## Spinal cord free fatty acids in female C57BL/6J mice on a ketogenic versus a low-fat diet

Adult female C57BL/6J mice were fed either a ketogenic diet or a low-fat diet from a commercial supplier. A targeted mass spectrometry panel then measured free fatty acids in the lumbosacral spinal cord. A ketogenic diet supplies most of its energy as fat and very little carbohydrate. The study design included uninjured mice and mice with a lumbosacral contusion injury, but which applies to these samples is not specified.

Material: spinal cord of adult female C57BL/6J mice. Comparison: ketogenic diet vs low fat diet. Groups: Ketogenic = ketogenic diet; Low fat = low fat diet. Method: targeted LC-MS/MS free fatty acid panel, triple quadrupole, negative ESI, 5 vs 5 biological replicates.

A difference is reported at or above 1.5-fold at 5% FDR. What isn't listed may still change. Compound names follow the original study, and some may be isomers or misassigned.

Of 10 compounds tested, 1 was higher and none lower in “Ketogenic” than in “Low fat”.

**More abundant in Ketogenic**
Molecule,Factor,Same direction in
Linoleic acid,2.6-fold,5/5

Linoleic acid was the one fatty acid that passed the test, with a 2.6-fold higher share of the panel on the ketogenic diet. Mammals cannot synthesize linoleic acid, so its level in tissue depends on dietary supply. Values are shares of the fatty acid panel, not absolute amounts, so a change in one share can reflect changes in the others.